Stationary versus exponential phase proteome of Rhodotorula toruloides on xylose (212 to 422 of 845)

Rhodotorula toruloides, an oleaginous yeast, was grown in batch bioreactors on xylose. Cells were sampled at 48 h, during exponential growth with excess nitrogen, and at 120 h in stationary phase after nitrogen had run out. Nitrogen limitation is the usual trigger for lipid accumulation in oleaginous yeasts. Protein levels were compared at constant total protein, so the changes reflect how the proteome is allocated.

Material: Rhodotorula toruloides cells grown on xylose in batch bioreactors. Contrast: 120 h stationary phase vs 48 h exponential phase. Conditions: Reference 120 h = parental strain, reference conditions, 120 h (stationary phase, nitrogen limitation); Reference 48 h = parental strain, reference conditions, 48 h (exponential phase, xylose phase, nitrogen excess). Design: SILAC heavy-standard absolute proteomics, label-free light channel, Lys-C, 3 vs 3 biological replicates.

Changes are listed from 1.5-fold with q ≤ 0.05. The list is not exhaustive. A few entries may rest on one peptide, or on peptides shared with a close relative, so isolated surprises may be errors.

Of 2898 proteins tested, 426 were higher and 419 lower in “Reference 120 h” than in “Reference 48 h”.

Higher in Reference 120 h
Histone-like transcription factor (CBF/NF-Y) (RHTO_05000): 2.5x, 3/3 agree; Proteophosphoglycan ppg4 (RHTO_06183): 2.5x, 3/3 agree; Protein of histidine phosphatase superfamily, clade-2 (RHTO_04431): 2.5x, 3/3 agree; Uncharacterized protein (RHTO_02787): 2.5x, 3/3 agree; RNA binding protein (RHTO_05569): 2.5x, 3/3 agree; Uncharacterized protein (RHTO_00592): 2.5x, 3/3 agree; Amidase family protein (RHTO_03864): 2.5x, 3/3 agree; Calcium calmodulin-dependent protein kinase (RHTO_01388): 2.5x, 3/3 agree; DUF89 domain protein (RHTO_03712): 2.5x, 3/3 agree.
V-type proton ATPase subunit F (RHTO_05261): 2.5x, 3/3 agree; Beta-flanking protein (RHTO_05732): 2.5x, 3/3 agree; Glycosyltransferase family 8 protein (RHTO_05749): 2.5x, 3/3 agree; Tricalbin (RHTO_05174): 2.5x, 3/3 agree; Cysteine-rich PDZ-binding protein (RHTO_07977): 2.4x, 3/3 agree; P-loop containing nucleoside triphosphate hydrolase protein (RHTO_05804): 2.4x, 3/3 agree; Sulfhydryl oxidase (RHTO_05943): 2.4x, 3/3 agree; Aspartic proteinase (RHTO_07125): 2.4x, 2/2 agree; Protein of MTCP1 family (RHTO_02265): 2.4x, 3/3 agree.
Rhodocoxin reductase (RHTO_06480): 2.4x, 3/3 agree; Uncharacterized protein (RHTO_01801): 2.4x, 3/3 agree; Secretory lipase (RHTO_05114): 2.4x, 3/3 agree; Acetyl-CoA carboxylase (RHTO_02004): 2.4x, 3/3 agree; Protein polybromo-1 (RHTO_00180): 2.4x, 3/3 agree; Transcription corepressor (RHTO_02473): 2.4x, 3/3 agree; Multifunctional fusion protein (RHTO_07378): 2.4x, 3/3 agree; Extracellular matrix protein 14 (RHTO_06223): 2.4x, 2/2 agree; Serine/threonine-protein phosphatase 2A activator (RHTO_04183): 2.4x, 3/3 agree.
Translation machinery associated TMA7 (RHTO_01858): 2.4x, 3/3 agree; Monoglyceride lipase, YJU3-like protein (RHTO_03913): 2.4x, 3/3 agree; DUF952 domain protein (RHTO_05379): 2.3x, 3/3 agree; BTB domain transcription factor (RHTO_06211): 2.3x, 3/3 agree; DNA-directed RNA polymerase subunit (RHTO_05722): 2.3x, 3/3 agree; Endopolyphosphatase (RHTO_03914): 2.3x, 3/3 agree; Nucleosome binding protein (Nhp6a) (RHTO_03328): 2.3x, 3/3 agree; FAD linked oxidase (RHTO_06241): 2.3x, 3/3 agree; Uncharacterized protein (RHTO_06583): 2.3x, 2/2 agree.
General transcription and DNA repair factor IIH (RHTO_01663): 2.3x, 2/2 agree; Autophagy-related protein 11 (RHTO_00852): 2.3x, 2/2 agree; Protein phosphatase (RHTO_05386): 2.3x, 3/3 agree; Alcohol dehydrogenase (RHTO_03062): 2.3x, 3/3 agree; Uncharacterized protein (RHTO_03291): 2.3x, 3/3 agree; Glutamine synthetase (RHTO_00673): 2.3x, 3/3 agree; Uncharacterized protein (RHTO_01280): 2.2x, 3/3 agree; Fatty acid synthase subunit alpha, fungi type (RHTO_02139): 2.2x, 3/3 agree; Carbohydrate-Binding Module Family 48 protein (RHTO_02458): 2.2x, 3/3 agree.
Peptide hydrolase (RHTO_06989): 2.2x, 3/3 agree; Mitochondrial carrier protein (RHTO_08140): 2.2x, 3/3 agree; Cytochrome b5 (RHTO_00781): 2.2x, 3/3 agree; Protein of glucose/ribitol dehydrogenase family (RHTO_06960): 2.2x, 3/3 agree; Histone H4 (RHTO_01981): 2.2x, 3/3 agree; Choline dehydrogenase (RHTO_00522): 2.2x, 3/3 agree; ABC-2 type transporter, pleiotropic drug resistance (RHTO_07037): 2.2x, 3/3 agree; Nucleoside-diphosphate-sugar epimerases-like protein (RHTO_03869): 2.2x, 3/3 agree; Thioredoxin-like fold domain protein (RHTO_04933): 2.2x, 3/3 agree.
von Willebrand factor, type A domain containing protein (RHTO_03656): 2.2x, 3/3 agree; Uncharacterized protein (RHTO_00709): 2.2x, 3/3 agree; 3-beta hydroxysteroid dehydrogenase/isomerase (RHTO_04342): 2.2x, 3/3 agree; Pyridoxamine 5-phosphate oxidase-like protein (RHTO_00217): 2.2x, 3/3 agree; Patatin-like phospholipase domain-containing protein (RHTO_03931): 2.2x, 3/3 agree; Glutathione S-transferase (RHTO_05221): 2.2x, 3/3 agree; Histone acetyltransferase (RHTO_03243): 2.2x, 3/3 agree; Uncharacterized protein (RHTO_04548): 2.2x, 3/3 agree; Peroxisomal 3-ketoacyl-CoA thiolase (RHTO_00300): 2.2x, 3/3 agree.
Uncharacterized protein (RHTO_06385): 2.2x, 3/3 agree; Histone H2B (RHTO_00857): 2.2x, 3/3 agree; Glutamate carboxypeptidase II (RHTO_04355): 2.2x, 3/3 agree; Polyketide cyclase/dehydrase family protein (RHTO_07503): 2.2x, 3/3 agree; Pre-rRNA-processing protein PNO1 (RHTO_05348): 2.2x, 3/3 agree; Peptidyl-prolyl cis-trans isomerase (RHTO_02573): 2.2x, 3/3 agree; Heat shock protein/chaperonin (RHTO_04775): 2.2x, 3/3 agree; SWIB complex BAF60b domain-containing protein (RHTO_01286): 2.2x, 3/3 agree; H/ACA ribonucleoprotein complex subunit (RHTO_00062): 2.2x, 3/3 agree.
Thioredoxin Trp26 family protein (RHTO_05817): 2.1x, 3/3 agree; Protein yippee-like (RHTO_07280): 2.1x, 3/3 agree; Peptide-methionine (S)-S-oxide reductase (RHTO_00199): 2.1x, 3/3 agree; Histone H2A (RHTO_07734): 2.1x, 3/3 agree; 4-aminobutyrate aminotransferase / (S)-3-amino-2-methylpropionate transaminase (RHTO_07573): 2.1x, 3/3 agree; OHCU_decarbox domain-containing protein (RHTO_02662): 2.1x, 3/3 agree; DUF2235 family protein (RHTO_04590): 2.1x, 3/3 agree; Tubulin beta chain (RHTO_06336): 2.1x, 3/3 agree; Uncharacterized protein (RHTO_00423): 2.1x, 3/3 agree.
Uncharacterized protein (RHTO_02679): 2.1x, 3/3 agree; SCP2 sterol-binding domain containing protein (RHTO_05228): 2.1x, 3/3 agree; Carboxypeptidase (RHTO_00192): 2.1x, 3/3 agree; DEAD/DEAH box type DNA/RNA helicase (RHTO_02774): 2.1x, 3/3 agree; Spg20 protein (RHTO_02502): 2.1x, 3/3 agree; F-box domain, cyclin-like domain containing protein (RHTO_05350): 2.1x, 3/3 agree; Plasma membrane protein (RHTO_02978): 2.1x, 3/3 agree; Fatty acid synthase subunit beta, fungi type (RHTO_02032): 2x, 3/3 agree; Cold-shock DNA-binding domain containing protein (RHTO_04974): 2x, 3/3 agree.
Acetyl-coenzyme A synthetase (RHTO_08027): 2x, 3/3 agree; DNA-directed RNA polymerase subunit (RHTO_00418): 2x, 3/3 agree; DNA-directed RNA polymerase subunit beta (RHTO_03688): 2x, 3/3 agree; Gluconate 5-dehydrogenase (RHTO_03444): 2x, 3/3 agree; Uncharacterized protein (RHTO_01161): 2x, 3/3 agree; Usp (Universal stress protein) family protein (RHTO_05770): 2x, 3/3 agree; NADH-ubiquinone oxidoreductase (RHTO_06386): 2x, 3/3 agree; Amidase (RHTO_02613): 2x, 2/2 agree; Sterol transfer protein (RHTO_05484): 2x, 3/3 agree.
Oxysterol-binding protein (RHTO_06360): 2x, 3/3 agree; Amino acid transmembrane transporter (RHTO_07915): 2x, 2/2 agree; Endoplasmic reticulum protein (RHTO_06458): 2x, 3/3 agree; Uncharacterized protein (RHTO_02888): 2x, 3/3 agree; Short-chain dehydrogenase/reductase SDR family protein (RHTO_00208): 2x, 3/3 agree; Carboxylesterase type B (RHTO_06490): 2x, 3/3 agree.

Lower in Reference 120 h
Protein of carbohydrate kinase, FGGY type family (RHTO_00950): 2.2x, 3/3 agree; Homoisocitrate dehydrogenase (RHTO_06717): 2.2x, 3/3 agree; Serine/threonine protein kinase Chk1 (RHTO_01563): 2.2x, 3/3 agree; Type A von Willebrand factor and ATPase domain containing protein (RHTO_04092): 2.2x, 2/2 agree; Phosphatidylethanolamine N-methyltransferase (RHTO_03719): 2.2x, 3/3 agree; Imidazole glycerol phosphate synthase hisHF (RHTO_00280): 2.2x, 3/3 agree; 8-amino-7-oxononanoate synthase (RHTO_03769): 2.2x, 3/3 agree; Proteophosphoglycan ppg4 (RHTO_06521): 2.2x, 3/3 agree; CCCH zinc finger DNA binding protein (RHTO_03851): 2.2x, 2/2 agree; Nam9 protein, mitochondrial (RHTO_06882): 2.2x, 3/3 agree; Small subunit ribosomal protein S2 (RHTO_04721): 2.1x, 3/3 agree.
Eukaryotic translation initiation factor 3 subunit L (RHTO_02934): 2.1x, 2/2 agree; Mitochondrial large subunit ribosomal protein L4 (RHTO_07640): 2.1x, 2/2 agree; Ubiquitin-activating enzyme E1-like (RHTO_01501): 2.1x, 3/3 agree; Uncharacterized protein (RHTO_00389): 2.1x, 3/3 agree; 60S ribosomal protein l3 (RHTO_01805): 2.1x, 3/3 agree; Endothelin-converting enzyme, metalloendopeptidase (RHTO_03724): 2.1x, 2/2 agree; RNA helicase (RHTO_06682): 2.1x, 3/3 agree; Structural maintenance of chromosomes protein (RHTO_04507): 2.1x, 2/2 agree; Eukaryotic translation initiation factor 3 subunit H (RHTO_05209): 2.1x, 3/3 agree; Mitochondrial carrier protein (RHTO_04513): 2.1x, 3/3 agree; Mitochondrial ribosomal protein subunit Rsm25 (RHTO_04926): 2.1x, 3/3 agree.
Cytochrome b5 (RHTO_06107): 2.1x, 2/2 agree; Protein arginine N-methyltransferase 3 (RHTO_07869): 2.1x, 3/3 agree; Nuclear segregation protein Bfr1 (RHTO_07690): 2.1x, 3/3 agree; Mitochondrial carrier protein, GTP/GDP transporter (RHTO_06703): 2.1x, 3/3 agree; Mitochondrial small subunit ribosomal protein S28 (RHTO_07244): 2.1x, 3/3 agree; Diamine N-acetyltransferase (RHTO_01114): 2.1x, 3/3 agree; 50S ribosomal protein l22 (RHTO_03970): 2.1x, 3/3 agree; Protein of heat shock protein 70 family (RHTO_05854): 2.1x, 3/3 agree; Small subunit ribosomal protein S16 (RHTO_03696): 2.1x, 3/3 agree; Nucleolar protein 8 (RHTO_05396): 2.1x, 3/3 agree; Dihydrodiol dehydrogenase / D-xylose 2-dehydrogenase (NADP) (RHTO_01490): 2.1x, 3/3 agree.
Translocation protein (RHTO_02754): 2.1x, 3/3 agree; Peptide chain release factor eRF subunit 1 (RHTO_08138): 2x, 3/3 agree; Importin beta-4 subunit (RHTO_05194): 2x, 3/3 agree; Eukaryotic translation initiation factor 3 subunit D (RHTO_07088): 2x, 3/3 agree; Leucine-trna ligase (RHTO_06477): 2x, 3/3 agree; Voltage gated chloride channel domain-containing protein (RHTO_06285): 2x, 3/3 agree; Cysteine synthase (RHTO_06113): 2x, 3/3 agree; Aspartate aminotransferase (RHTO_07353): 2x, 3/3 agree; GNAT family acetyltransferase (RHTO_04517): 2x, 3/3 agree; T-complex protein 1 subunit beta (RHTO_05896): 2x, 3/3 agree; Eukaryotic translation initiation factor 3 subunit G (TIF35): 2x, 3/3 agree.
50S ribosomal protein l3 (RHTO_02744): 2x, 3/3 agree; Multifunctional tryptophan biosynthesis protein (RHTO_02564): 2x, 3/3 agree; Homocitrate synthase (RHTO_06979): 2x, 3/3 agree; Differentiation regulator, Nrd1 (RHTO_04673): 2x, 3/3 agree; NifU-like protein (RHTO_08029): 2x, 3/3 agree; Cytochrome oxidase complex assembly protein (RHTO_03493): 2x, 3/3 agree; Mitochondrial small subunit ribosomal protein S5e (RHTO_05137): 2x, 3/3 agree; Acetyltransferase GNAT family (RHTO_03807): 2x, 3/3 agree; Oxaloacetate carrier (RHTO_00349): 2x, 3/3 agree; Alcohol dehydrogenase (NADP+) (RHTO_01922): 2x, 3/3 agree; Calcium binding protein 39 (RHTO_01405): 2x, 3/3 agree.
SUMO-activating enzyme subunit 1 (RHTO_05713): 2x, 3/3 agree; Ribosomal protein L9 family protein (RHTO_00242): 2x, 3/3 agree; Mitochondrial ribosomal small-subunit protein Mrp51 (RHTO_03220): 2x, 2/2 agree; L-serine dehydratase (RHTO_04169): 2x, 3/3 agree; D-lactate dehydrogenase (RHTO_06352): 2x, 3/3 agree; Alpha 1,3-glucosidase, glycoside hydrolase family 31 protein (RHTO_06958): 2x, 3/3 agree; Translation protein SH3-like domain protein (RHTO_05723): 2x, 3/3 agree; RIO kinase 2 (RHTO_00496): 2x, 3/3 agree; Pinin/SDK/MemA protein domain containing protein (RHTO_05006): 2x, 3/3 agree; Kinetochore protein NDC80 (RHTO_06324): 2x, 3/3 agree; Mitochondrial carrier protein (RHTO_02167): 2x, 3/3 agree.
Eukaryotic translation initiation factor 3 subunit A (TIF32): 2x, 3/3 agree; 50S ribosomal protein L10 (RHTO_03663): 1.9x, 3/3 agree; Mitochondrial small subunit ribosomal protein S8 (RHTO_04480): 1.9x, 3/3 agree; 1-aminocyclopropane-1-carboxylate synthase (RHTO_04103): 1.9x, 3/3 agree; Indole-3-acetaldehyde reductase (NADPH) (RHTO_03032): 1.9x, 3/3 agree; PCI domain containing protein (RHTO_01303): 1.9x, 3/3 agree; C-3 sterol dehydrogenase (RHTO_05176): 1.9x, 3/3 agree; Solute carrier family 25 (Mitochondrial carrier) (RHTO_05106): 1.9x, 3/3 agree; Protein of heat shock protein Hsp70 family (RHTO_03322): 1.9x, 3/3 agree; L-aminoadipate-semialdehyde dehydrogenase (RHTO_01494): 1.9x, 3/3 agree; Nonsense-mediated mRNA decay protein (Nmd5) (RHTO_00294): 1.9x, 3/3 agree.
Transcription factor (Snd1/p100) (RHTO_06752): 1.9x, 3/3 agree; Calcium-transporting ATPase (RHTO_02776): 1.9x, 3/3 agree; Cysteinyl-trna synthetase (RHTO_07717): 1.9x, 3/3 agree; D-arabinose 1-dehydrogenase (RHTO_05579): 1.9x, 3/3 agree; DUF155 domain-containing protein (RHTO_04610): 1.9x, 3/3 agree; Translation initiation factor IF-2 (RHTO_06350): 1.9x, 2/2 agree; Glutamate-rich WD repeat containing protein (RHTO_03521): 1.9x, 3/3 agree; 37S ribosomal protein mrp17 (RHTO_02689): 1.9x, 3/3 agree; Translocation protein SEC62 (RHTO_00637): 1.9x, 3/3 agree; Glycosyltransferase family 69 protein (RHTO_05140): 1.9x, 3/3 agree; Histidinol-phosphate transaminase (RHTO_06254): 1.9x, 3/3 agree.
Glutathione S-transferase (RHTO_07569): 1.9x, 3/3 agree; FY-rich domain containing protein (RHTO_05766): 1.9x, 2/2 agree; Mitochondrial large subunit ribosomal protein L23 (RHTO_00116): 1.9x, 3/3 agree; Actin polymerization protein (RHTO_04294): 1.9x, 3/3 agree; NAD-dependent epimerase/dehydratase (RHTO_04071): 1.9x, 2/2 agree; 60S acidic ribosomal protein P0 (RHTO_02232): 1.9x, 3/3 agree; Carboxymethylenebutenolidase (RHTO_05356): 1.9x, 2/2 agree; 50S ribosomal protein l13 (RHTO_01240): 1.9x, 3/3 agree; ATP-dependent rna helicase dbp2 (RHTO_07462): 1.9x, 3/3 agree; Zuotin (RHTO_06807): 1.9x, 3/3 agree; 4-nitrophenylphosphatase (RHTO_00734): 1.9x, 3/3 agree.
Mini-chromosome maintenance complex-binding protein (RHTO_03082): 1.9x, 3/3 agree; 54S ribosomal protein l16 (RHTO_06342): 1.9x, 3/3 agree; ATP synthase mitochondrial f1 complex assembly factor 2 (RHTO_02911): 1.9x, 3/3 agree; 30S ribosomal protein s13 (RHTO_07374): 1.9x, 2/2 agree; Uncharacterized protein (RHTO_05757): 1.8x, 3/3 agree; DNA/RNA helicase, DEAD/DEAH box type (RHTO_02050): 1.8x, 3/3 agree; NADPH:adrenodoxin oxidoreductase, mitochondrial (RHTO_04491): 1.8x, 3/3 agree.